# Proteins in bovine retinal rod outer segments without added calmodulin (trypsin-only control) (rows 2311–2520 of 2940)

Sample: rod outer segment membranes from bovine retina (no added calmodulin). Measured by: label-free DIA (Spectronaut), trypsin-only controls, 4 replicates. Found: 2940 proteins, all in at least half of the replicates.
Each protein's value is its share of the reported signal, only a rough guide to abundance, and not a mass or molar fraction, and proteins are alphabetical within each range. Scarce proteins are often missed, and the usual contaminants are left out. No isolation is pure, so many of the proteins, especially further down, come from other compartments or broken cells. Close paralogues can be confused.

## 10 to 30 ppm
A0A3Q1LRN6
A0A3Q1MAE2
A0A3Q1MDS4
A1BG (Alpha-1B-glycoprotein)
AARSD1 (Alanyl-tRNA editing protein Aarsd1)
ACAD8 (Isobutyryl-CoA dehydrogenase, mitochondrial)
ACTR10 (Actin-related protein 10)
ADAM23 (ADAM metallopeptidase domain 23)
ADCY2 (Adenylate cyclase type 2)
ADCY8 (Adenylate cyclase type 8)
ADK (Adenosine kinase)
AIF1L (Allograft inflammatory factor 1)
AMPD2 (AMP deaminase)
ANO10 (Anoctamin)
APEH (Acylamino-acid-releasing enzyme)
ARFRP1 (ADP-ribosylation factor-related protein 1)
ARHGAP26 (Rho GTPase-activating protein 26)
ARMC9 (LisH domain-containing protein ARMC9)
ATP11A (Phospholipid-transporting ATPase)
BAG3 (BAG family molecular chaperone regulator 3)
BCL2L13 (BCL2 like 13)
BPHL (Biphenyl hydrolase like)
C2H2orf72 (Chromosome 2 C2orf72 homolog)
C3 (Complement C3)
C4 (Complement C4)
CBR4 (3-oxoacyl-[acyl-carrier-protein] reductase)
CBS (Cystathionine beta-synthase)
CC2D1A (Coiled-coil and C2 domain-containing protein 1A)
CDH7 (Cadherin 7)
CDS1 (Phosphatidate cytidylyltransferase)
CHMP4A (Charged multivesicular body protein 4a)
CLASP2 (CLIP-associating protein 1)
CLIC1 (Chloride intracellular channel protein 1)
CNPY4 (Protein canopy homolog 4)
CNTNAP2 (Contactin associated protein 2)
COPG1 (Coatomer subunit gamma-1)
COPS2 (COP9 signalosome complex subunit 2)
CPLX1 (Complexin-1)
CPNE2 (Copine-2)
CPNE5 (Copine-5)
CRAT (Carnitine O-acetyltransferase)
CSDE1 (Cold shock domain-containing protein E1)
CSNK2A1 (Casein kinase II subunit alpha)
CSPG4 (Chondroitin sulfate proteoglycan 4)
CUL3 (Cullin-3)
DDRGK1 (DDRGK domain-containing protein 1)
DECR1 (2,4-dienoyl-CoA reductase [(3E)-enoyl-CoA-producing], mitochondrial)
DMAC2L (ATP synthase subunit s, mitochondrial)
DMXL2 (Dmx like 2)
DNAJA3 (DnaJ heat shock protein family (Hsp40) member A3)
DNAJB12 (DnaJ homolog subfamily B member 12)
DNAJC9 (DnaJ homolog subfamily C member 9)
DPY19L3 (Dpy-19 like C-mannosyltransferase 3)
DUSP26 (Dual specificity protein phosphatase 26)
DYNC1I1 (Cytoplasmic dynein 1 intermediate chain 1)
ECH1 (Delta(3,5)-Delta(2,4)-dienoyl-CoA isomerase, mitochondrial)
EEA1 (Early endosome antigen 1)
EIF1AX (Eukaryotic translation initiation factor 4C)
EIF2S3 (Eukaryotic translation initiation factor 2 subunit 3)
EIF3J (Eukaryotic translation initiation factor 3 subunit J)
ENDOD1 (ENDOD1 protein)
ENSA (Alpha-endosulfine)
EOGT (EGF domain-specific O-linked N-acetylglucosamine transferase)
EPN1 (Epsin 1)
ERGIC3 (Endoplasmic reticulum-Golgi intermediate compartment protein 3)
ERLEC1 (Endoplasmic reticulum lectin)
F1MH40 (Ig-like domain-containing protein)
F2 (Prothrombin)
FAM120A (Constitutive coactivator of PPAR-gamma-like protein 1)
FBXO41 (F-box only protein 41)
GALM (Galactose mutarotase)
GGPS1 (Geranylgeranyl pyrophosphate synthase)
GJA1 (Gap junction alpha-1 protein)
GLDC (Glycine cleavage system P protein)
GLRA2 (Glycine receptor alpha 2)
GLRB (Glycine receptor subunit beta)
GLRX3 (Glutaredoxin-3)
GNPDA1 (Glucosamine-6-phosphate deaminase 1)
GPR37L1 (G-protein coupled receptor 37-like 1)
GPS1 (COP9 signalosome complex subunit 1)
GRHPR (Glyoxylate reductase/hydroxypyruvate reductase)
GRIA4 (Glutamate ionotropic receptor AMPA type subunit 4)
GRM6 (Glutamate metabotropic receptor 6)
GSTA1 (Glutathione S-transferase A1)
GUCA1A (Guanylyl cyclase-activating protein 1)
HCCS (Holocytochrome c-type synthase)
HDLBP (Vigilin)
HOMER1 (Homer protein homolog 1)
HTRA1 (Serine protease HTRA1)
ILF3 (Interleukin enhancer binding factor 3)
ISCU (Iron-sulfur cluster assembly enzyme ISCU)
ISOC2 (Isochorismatase domain-containing protein 2)
ITGB4 (Integrin beta)
ITGB8 (Integrin beta)
ITM2C (Integral membrane protein 2C)
KARS1 (Lysine--tRNA ligase)
KIF1A (plus-end-directed kinesin ATPase)
KIF21A (Kinesin-like protein KIF21A)
LACTBL1 (Lactamase beta like 1)
LGALS8 (Galectin)
LIMS1 (LIM and senescent cell antigen-like-containing domain protein)
LMBRD1 (Lysosomal cobalamin transport escort protein LMBD1)
LRIT1 (Leucine rich repeat, Ig-like and transmembrane domains 1)
LRRC8D (Volume-regulated anion channel subunit LRRC8D)
LRTM2 (Leucine rich repeats and transmembrane domains 2)
LTA4H (Leukotriene A-4 hydrolase)
MAN2B1 (Lysosomal alpha-mannosidase)
MAPK8IP3 (C-Jun-amino-terminal kinase-interacting protein 3)
MCCC1 (Methylcrotonoyl-CoA carboxylase subunit alpha, mitochondrial)
MCU (Calcium uniporter protein)
MICOS10 (MICOS complex subunit MIC10)
MTSS2 (MTSS I-BAR domain containing 2)
MYL6B (Myosin light chain 6B)
NAGA (Alpha-N-acetylgalactosaminidase)
NKIRAS1 (NFKB inhibitor interacting Ras like 1)
OAT (Ornithine aminotransferase, mitochondrial)
OLA1 (Obg-like ATPase 1)
ORM1 (Alpha-1-acid glycoprotein)
OSTF1 (Osteoclast-stimulating factor 1)
P13753 (BOLA class I histocompatibility antigen, alpha chain BL3-7)
PALD1 (Paladin)
PBDC1 (Polysaccharide biosynthesis domain containing 1)
PCDH15 (Protocadherin-15)
PDZD11 (PDZ domain-containing protein 11)
PECR (Peroxisomal trans-2-enoyl-CoA reductase)
PGP (Glycerol-3-phosphate phosphatase)
PIP4K2C (Phosphatidylinositol 5-phosphate 4-kinase type-2 gamma)
PLCH2 (Phosphoinositide phospholipase C)
PMPCA (Mitochondrial-processing peptidase subunit alpha)
PNPO (Pyridoxine-5'-phosphate oxidase)
POMGNT2 (Protein O-linked-mannose beta-1,4-N-acetylglucosaminyltransferase 2)
PPM1L (Protein phosphatase 1L)
PPP1R9A (Protein phosphatase 1 regulatory subunit 9A)
PPP2R5E (Serine/threonine-protein phosphatase 2A 56 kDa regulatory subunit epsilon isoform)
PPP6R3 (Protein phosphatase 6 regulatory subunit 3)
PREP (Prolyl endopeptidase)
PRMT5 (Protein arginine N-methyltransferase 5)
PRPSAP1 (Phosphoribosyl pyrophosphate synthase-associated protein 1)
PTDSS1 (Phosphatidylserine synthase 1)
PTER (N-acetyltaurine hydrolase)
PTPA (Serine/threonine-protein phosphatase 2A activator)
PYGL (Glycogen phosphorylase, liver form)
QSOX2 (Sulfhydryl oxidase)
RABEP2 (Rab GTPase-binding effector protein 2)
RABL3 (Rab-like protein 3)
RACK1 (Small ribosomal subunit protein RACK1)
RAP2B (Ras-related protein Rap-2)
RBM8A (RNA-binding protein 8A)
RNF185 (E3 ubiquitin-protein ligase RNF)
RPS15 (Small ribosomal subunit protein uS19)
RRBP1 (Ribosome-binding protein 1)
RUVBL2 (RuvB-like 2)
SCFD2 (Sec1 family domain containing 2)
SHANK2 (SH3 and multiple ankyrin repeat domains 2)
SHPK (Sedoheptulokinase)
SLC12A4 (Solute carrier family 12 member 4)
SLC12A9 (Solute carrier family 12 member 9)
SLC26A2 (Sulfate transporter)
SLC5A3 (Sodium/myo-inositol cotransporter)
SLC5A6 (Sodium-dependent multivitamin transporter)
SLC9A1 (Sodium/hydrogen exchanger 1)
SLK (non-specific serine/threonine protein kinase)
SMS (Spermine synthase)
SNCA (Alpha-synuclein)
SND1 (Staphylococcal nuclease domain-containing protein 1)
SNX1 (Sorting nexin-1)
SNX27 (Sorting nexin-27)
SPG7 (Mitochondrial inner membrane m-AAA protease component paraplegin)
SSB (Lupus La protein homolog)
STAMBP (STAM-binding protein)
STOM (STOM protein)
STX5 (Syntaxin-5)
SUMO1 (Small ubiquitin-related modifier 1)
SUOX (Sulfite oxidase, mitochondrial)
SUSD2 (Sushi domain containing 2)
SYT11 (Synaptotagmin 11)
TAMM41 (Phosphatidate cytidylyltransferase, mitochondrial)
TBL2 (Transducin beta-like protein 2)
TBRG4 (FAST kinase domain-containing protein 4)
THSD7A (Thrombospondin type-1 domain-containing protein 7A)
TIMM17B (Mitochondrial import inner membrane translocase subunit Tim17-B)
TIMM29 (Translocase of inner mitochondrial membrane 29)
TMEM117 (TMEM117 protein)
TMEM35A (Novel acetylcholine receptor chaperone)
TMEM68 (DGAT1/2-independent enzyme synthesizing storage lipids)
TMEM87B (Transmembrane protein 87B)
TMOD3 (Tropomodulin 3)
TMUB2 (Transmembrane and ubiquitin like domain containing 2)
TNPO1 (Transportin-1)
TOR1AIP1 (Torsin-1A-interacting protein 1)
TPPP3 (Tubulin polymerization-promoting protein family member 3)
TRAPPC9 (Trafficking protein particle complex subunit 9)
TSFM (Elongation factor Ts, mitochondrial)
TTLL12 (Tubulin tyrosine ligase like 12)
TTR (Transthyretin)
UBE2I (SUMO-conjugating enzyme UBC9)
UBTD1 (Ubiquitin domain-containing protein 1)
UBTF (Nucleolar transcription factor 1)
UBXN7 (UBX domain-containing protein 7)
UFL1 (E3 UFM1-protein ligase 1)
UPF1 (Regulator of nonsense transcripts 1)
UROD (Uroporphyrinogen decarboxylase)
VARS1 (Valine--tRNA ligase)
VBP1 (Prefoldin subunit 3)
VCPIP1 (Deubiquitinating protein VCPIP1)
VPS51 (Vacuolar protein sorting-associated protein 51 homolog)
WDR48 (WD repeat-containing protein 48)
WWOX (WW domain-containing oxidoreductase)
ZFPL1 (Zinc finger protein-like 1)
ZNF428 (Zinc finger protein 428)